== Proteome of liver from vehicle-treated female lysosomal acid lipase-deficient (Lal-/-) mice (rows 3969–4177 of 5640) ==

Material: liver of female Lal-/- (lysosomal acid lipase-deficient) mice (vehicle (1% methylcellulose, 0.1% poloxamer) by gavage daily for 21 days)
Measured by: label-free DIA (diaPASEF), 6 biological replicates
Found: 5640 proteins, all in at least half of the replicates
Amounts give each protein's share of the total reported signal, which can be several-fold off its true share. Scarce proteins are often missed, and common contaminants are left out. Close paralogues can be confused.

3969. Hax1, HCLS1-associated protein X-1; 20 ppm
3970. Cdk4, Cyclin-dependent kinase 4; 20 ppm
3971. Sirt3, NAD-dependent protein deacetylase sirtuin-3; 20 ppm
3972. Psmd10, 26S proteasome non-ATPase regulatory subunit 10; 20 ppm
3973. Stag1, Cohesin subunit SA-1; 20 ppm
3974. Ifit3, Interferon-induced protein with tetratricopeptide repeats 3; 20 ppm
3975. Map2k6, Dual specificity mitogen-activated protein kinase kinase 6; 20 ppm
3976. Golm1, Golgi membrane protein 1; 20 ppm
3977. Nhp2, H/ACA ribonucleoprotein complex subunit 2; 20 ppm
3978. Oxa1l, Mitochondrial inner membrane protein OXA1L; 20 ppm
3979. Dpysl3, Dihydropyrimidinase-related protein 3; 20 ppm
3980. Rad21, Double-strand-break repair protein rad21 homolog; 20 ppm
3981. Ncald, Neurocalcin-delta; 20 ppm
3982. Ranbp9, Ran-binding protein 9; 20 ppm
3983. Mrpl2, Large ribosomal subunit protein uL2m; 20 ppm
3984. Mtmr10, Myotubularin-related protein 10; 20 ppm
3985. Wdr41, WD repeat-containing protein 41; 20 ppm
3986. Znf638, Zinc finger protein 638; 20 ppm
3987. Pes1, Pescadillo homolog; 20 ppm
3988. Mavs, Mitochondrial antiviral-signaling protein; 20 ppm
3989. Eps8, Epidermal growth factor receptor kinase substrate 8; 20 ppm
3990. Fastkd2, FAST kinase domain-containing protein 2, mitochondrial; 20 ppm
3991. Rnf14, E3 ubiquitin-protein ligase RNF14; 20 ppm
3992. Epn2, Epsin-2; 20 ppm
3993. Nup35, Nucleoporin NUP35; 20 ppm
3994. Cdc16, Cell division cycle protein 16 homolog; 20 ppm
3995. Trp53i11, Tumor protein p53-inducible protein 11; 20 ppm
3996. Dscaml1, Cell adhesion molecule DSCAML1; 20 ppm
3997. Ddx24, ATP-dependent RNA helicase DDX24; 20 ppm
3998. Dtd2, D-aminoacyl-tRNA deacylase 2; 20 ppm
3999. Wls, Protein wntless homolog; 20 ppm
4000. Rfc5, Replication factor C subunit 5; 20 ppm
4001. Pdcl3, Phosducin-like protein 3; 20 ppm
4002. Camk2g, Calcium/calmodulin-dependent protein kinase type II subunit gamma; 20 ppm
4003. Ccdc90b, Coiled-coil domain-containing protein 90B, mitochondrial; 20 ppm
4004. Git1, ARF GTPase-activating protein GIT1; 20 ppm
4005. Ndufaf7, Protein arginine methyltransferase NDUFAF7, mitochondrial; 19 ppm
4006. Gzma, Granzyme A; 19 ppm
4007. Slc35e1, Solute carrier family 35 member E1; 19 ppm
4008. Ubr5, E3 ubiquitin-protein ligase UBR5; 19 ppm
4009. Ccdc6, Coiled-coil domain-containing protein 6; 19 ppm
4010. Actr10, Actin-related protein 10; 19 ppm
4011. Ndufaf1, Complex I intermediate-associated protein 30, mitochondrial; 19 ppm
4012. Wdfy3, WD repeat and FYVE domain-containing protein 3; 19 ppm
4013. Dok2, Docking protein 2; 19 ppm
4014. Cstf1, Cleavage stimulation factor subunit 1; 19 ppm
4015. Cc2d1b, Coiled-coil and C2 domain-containing protein 1B; 19 ppm
4016. Zfyve26, Zinc finger FYVE domain-containing protein 26; 19 ppm
4017. Tbc1d13, TBC1 domain family member 13; 19 ppm
4018. Far1, Fatty acyl-CoA reductase 1; 19 ppm
4019. Arfgap3, ADP-ribosylation factor GTPase-activating protein 3; 19 ppm
4020. Gdpgp1, GDP-D-glucose phosphorylase 1; 19 ppm
4021. Ap5m1, AP-5 complex subunit mu-1; 19 ppm
4022. Gbp3, Guanylate-binding protein 3; 19 ppm
4023. Rab3a, Ras-related protein Rab-3A; 19 ppm
4024. Ca13, Carbonic anhydrase 13; 19 ppm
4025. Dmap1, DNA methyltransferase 1-associated protein 1; 19 ppm
4026. Cdh1, Cadherin-1; 19 ppm
4027. Itga2b, Integrin alpha-IIb; 19 ppm
4028. Piwil2, Piwi-like protein 2; 19 ppm
4029. P01801, Ig heavy chain V-III region J606; 19 ppm
4030. Luc7l3, Luc7-like protein 3; 19 ppm
4031. Apcs, Serum amyloid P-component; 19 ppm
4032. Rpa2, Replication protein A 32 kDa subunit; 19 ppm
4033. Stk11ip, Serine/threonine-protein kinase 11-interacting protein; 19 ppm
4034. Ccdc9, Coiled-coil domain-containing protein 9; 19 ppm
4035. Strn3, Striatin-3; 19 ppm
4036. Ldlrap1, Low density lipoprotein receptor adapter protein 1; 19 ppm
4037. Wdfy4, WD repeat- and FYVE domain-containing protein 4; 19 ppm
4038. Plin4, Perilipin-4; 19 ppm
4039. Lsg1, Large subunit GTPase 1 homolog; 19 ppm
4040. Pbrm1, Protein polybromo-1; 19 ppm
4041. Prrc2a, Protein PRRC2A; 19 ppm
4042. Jpt2, Jupiter microtubule associated homolog 2; 19 ppm
4043. Tmtc3, Protein O-mannosyl-transferase TMTC3; 19 ppm
4044. Ric8a, Chaperone Ric-8A; 19 ppm
4045. Ctbs, Di-N-acetylchitobiase; 19 ppm
4046. Pigt, GPI-anchor transamidase component PIGT; 19 ppm
4047. Dnajc9, DnaJ homolog subfamily C member 9; 19 ppm
4048. Pofut2, GDP-fucose protein O-fucosyltransferase 2; 19 ppm
4049. Wbp11, WW domain-binding protein 11; 19 ppm
4050. Lrrc8d, Volume-regulated anion channel subunit LRRC8D; 19 ppm
4051. Pik3c2a, Phosphatidylinositol 4-phosphate 3-kinase C2 domain-containing subunit alpha; 19 ppm
4052. Vps13a, Intermembrane lipid transfer protein VPS13A; 19 ppm
4053. Pank4, 4'-phosphopantetheine phosphatase; 19 ppm
4054. Tmem120a, Transmembrane protein 120A; 19 ppm
4055. Cnnm3, Metal transporter CNNM3; 19 ppm
4056. Fmo4, Dimethylaniline monooxygenase [N-oxide-forming] 4; 19 ppm
4057. Get4, Golgi to ER traffic protein 4 homolog; 19 ppm
4058. Mettl13, eEF1A lysine and N-terminal methyltransferase; 19 ppm
4059. Fuca2, Plasma alpha-L-fucosidase; 19 ppm
4060. Nop14, Nucleolar protein 14; 19 ppm
4061. Hsbp1, Heat shock factor-binding protein 1; 19 ppm
4062. Pex39, Peroxisomal biogenesis factor 39; 19 ppm
4063. St3gal4, CMP-N-acetylneuraminate-beta-galactosamide-alpha-2,3-sialyltransferase 4; 19 ppm
4064. Akap1, A-kinase anchor protein 1, mitochondrial; 19 ppm
4065. Bloc1s5, Biogenesis of lysosome-related organelles complex 1 subunit 5; 19 ppm
4066. Gpr107, Protein GPR107; 19 ppm
4067. Nutf2, Nuclear transport factor 2; 19 ppm
4068. Arfgap1, ADP-ribosylation factor GTPase-activating protein 1; 19 ppm
4069. Sumf2, Inactive C-alpha-formylglycine-generating enzyme 2; 19 ppm
4070. Fam25a, Protein FAM25A; 19 ppm
4071. Grcc10, Protein C10; 19 ppm
4072. Mcmbp, Mini-chromosome maintenance complex-binding protein; 19 ppm
4073. Atg4c, Cysteine protease ATG4C; 19 ppm
4074. L3hypdh, Trans-L-3-hydroxyproline dehydratase; 19 ppm
4075. Rbm27, RNA-binding protein 27; 19 ppm
4076. Otulinl, Inactive ubiquitin thioesterase OTULINL; 19 ppm
4077. Tamm41, Phosphatidate cytidylyltransferase, mitochondrial; 19 ppm
4078. Arfgef1, Brefeldin A-inhibited guanine nucleotide-exchange protein 1; 19 ppm
4079. Mrpl51, Large ribosomal subunit protein mL51; 18 ppm
4080. Lcat, Phosphatidylcholine-sterol acyltransferase; 18 ppm
4081. Pik3r5, Phosphoinositide 3-kinase regulatory subunit 5; 18 ppm
4082. Ttc39c, Tetratricopeptide repeat protein 39C; 18 ppm
4083. Imp3, U3 small nucleolar ribonucleoprotein protein IMP3; 18 ppm
4084. Tep1, Telomerase protein component 1; 18 ppm
4085. Cyp3a41a, Cytochrome P450 3A41; 18 ppm
4086. Zpr1, Zinc finger protein ZPR1; 18 ppm
4087. Smndc1, Survival of motor neuron-related-splicing factor 30; 18 ppm
4088. H2-Aa, H-2 class II histocompatibility antigen, A-B alpha chain; 18 ppm
4089. Psme4, Proteasome activator complex subunit 4; 18 ppm
4090. Wdr37, WD repeat-containing protein 37; 18 ppm
4091. Becn1, Beclin-1; 18 ppm
4092. Hfe, Hereditary hemochromatosis protein homolog; 18 ppm
4093. Ankle2, Ankyrin repeat and LEM domain-containing protein 2; 18 ppm
4094. Qrich1, Transcriptional regulator QRICH1; 18 ppm
4095. Brap, BRCA1-associated protein; 18 ppm
4096. Tp53bp2, Apoptosis-stimulating of p53 protein 2; 18 ppm
4097. Tmed3, Transmembrane emp24 domain-containing protein 3; 18 ppm
4098. Polr1c, DNA-directed RNA polymerases I and III subunit RPAC1; 18 ppm
4099. Crlf2, Cytokine receptor-like factor 2; 18 ppm
4100. Sfxn5, Sideroflexin-5; 18 ppm
4101. Smcr8, Guanine nucleotide exchange protein SMCR8; 18 ppm
4102. Idnk, Probable gluconokinase; 18 ppm
4103. Q6PIU9, Uncharacterized protein FLJ45252 homolog; 18 ppm
4104. Sdf4, 45 kDa calcium-binding protein; 18 ppm
4105. Epb41l1, Band 4.1-like protein 1; 18 ppm
4106. Fcn1, Ficolin-1; 18 ppm
4107. Trappc10, Trafficking protein particle complex subunit 10; 18 ppm
4108. Bop1, Ribosome biogenesis protein BOP1; 18 ppm
4109. Ube3c, Ubiquitin-protein ligase E3C; 18 ppm
4110. Iba57, Iron-sulfur cluster assembly factor IBA57, mitochondrial; 18 ppm
4111. Sc5d, Lathosterol oxidase; 18 ppm
4112. Pars2, Probable proline--tRNA ligase, mitochondrial; 18 ppm
4113. Dennd5b, DENN domain-containing protein 5B; 18 ppm
4114. St3gal5, Lactosylceramide alpha-2,3-sialyltransferase; 18 ppm
4115. Sdc1, Syndecan-1; 18 ppm
4116. Numb, Protein numb homolog; 18 ppm
4117. Syap1, Synapse-associated protein 1; 18 ppm
4118. Hccs, Holocytochrome c-type synthase; 18 ppm
4119. Ccdc51, Mitochondrial potassium channel; 18 ppm
4120. Gtf3c4, General transcription factor 3C polypeptide 4; 18 ppm
4121. Dpf2, Zinc finger protein ubi-d4; 18 ppm
4122. Polr2e, DNA-directed RNA polymerases I, II, and III subunit RPABC1; 18 ppm
4123. Ckm, Creatine kinase M-type; 18 ppm
4124. Snf8, Vacuolar-sorting protein SNF8; 18 ppm
4125. Smarca2, SWI/SNF-related matrix-associated actin-dependent regulator of chromatin subfamily A member 2; 18 ppm
4126. Tcof1, Treacle protein; 18 ppm
4127. Fam210a, Protein FAM210A; 18 ppm
4128. Trmu, Mitochondrial tRNA-specific 2-thiouridylase 1; 18 ppm
4129. Pex11b, Peroxisomal membrane protein 11B; 18 ppm
4130. Cdh5, Cadherin-5; 18 ppm
4131. Rap2a, Ras-related protein Rap-2a; 18 ppm
4132. Rpp30, Ribonuclease P protein subunit p30; 18 ppm
4133. Plekha7, Pleckstrin homology domain-containing family A member 7; 18 ppm
4134. Q9CYI0, Protein Njmu-R1; 18 ppm
4135. Naa30, N-alpha-acetyltransferase 30; 18 ppm
4136. Trim56, E3 ubiquitin-protein ligase TRIM56; 18 ppm
4137. Mrps30, Large ribosomal subunit protein mL65; 18 ppm
4138. Hs2st1, Heparan sulfate 2-O-sulfotransferase 1; 18 ppm
4139. Ceacam1, Cell adhesion molecule CEACAM1; 18 ppm
4140. Thoc2, THO complex subunit 2; 18 ppm
4141. Cnbp, CCHC-type zinc finger nucleic acid binding protein; 18 ppm
4142. Uevld, Ubiquitin-conjugating enzyme E2 variant 3; 18 ppm
4143. Elac2, Zinc phosphodiesterase ELAC protein 2; 18 ppm
4144. Wdr33, pre-mRNA 3' end processing protein WDR33; 18 ppm
4145. Mgat5, Alpha-1,6-mannosylglycoprotein 6-beta-N-acetylglucosaminyltransferase A; 18 ppm
4146. Rbsn, Rabenosyn-5; 18 ppm
4147. Nmnat3, Nicotinamide/nicotinic acid mononucleotide adenylyltransferase 3; 18 ppm
4148. Palm, Paralemmin-1; 18 ppm
4149. Ipo9, Importin-9; 18 ppm
4150. Mmp19, Matrix metalloproteinase-19; 18 ppm
4151. Strn4, Striatin-4; 18 ppm
4152. Sart1, U4/U6.U5 tri-snRNP-associated protein 1; 18 ppm
4153. Pold1, DNA polymerase delta catalytic subunit; 18 ppm
4154. Shoc2, Leucine-rich repeat protein SHOC-2; 18 ppm
4155. Oas1a, 2'-5'-oligoadenylate synthase 1A; 18 ppm
4156. Sipa1, Signal-induced proliferation-associated protein 1; 18 ppm
4157. Nup43, Nucleoporin Nup43; 18 ppm
4158. Fkbp7, Peptidyl-prolyl cis-trans isomerase FKBP7; 18 ppm
4159. Tlr2, Toll-like receptor 2; 18 ppm
4160. Gmip, GEM-interacting protein; 18 ppm
4161. Trir, Telomerase RNA component interacting RNase; 18 ppm
4162. Unc45a, Protein unc-45 homolog A; 18 ppm
4163. Armt1, Damage-control phosphatase ARMT1; 18 ppm
4164. Rilp, Rab-interacting lysosomal protein; 18 ppm
4165. Extl2, Exostosin-like 2; 17 ppm
4166. Cdc42bpa, Serine/threonine-protein kinase MRCK alpha; 17 ppm
4167. Guk1, Guanylate kinase; 17 ppm
4168. Il16, Pro-interleukin-16; 17 ppm
4169. Mms19, MMS19 nucleotide excision repair protein homolog; 17 ppm
4170. Ctbp2, C-terminal-binding protein 2; 17 ppm
4171. Cbl, E3 ubiquitin-protein ligase CBL; 17 ppm
4172. Pikfyve, 1-phosphatidylinositol 3-phosphate 5-kinase; 17 ppm
4173. Jpt1, Jupiter microtubule associated homolog 1; 17 ppm
4174. Braf, Serine/threonine-protein kinase B-raf; 17 ppm
4175. Rassf4, Ras association domain-containing protein 4; 17 ppm
4176. Brix1, Ribosome biogenesis protein BRX1 homolog; 17 ppm
4177. Rras2, Ras-related protein R-Ras2; 17 ppm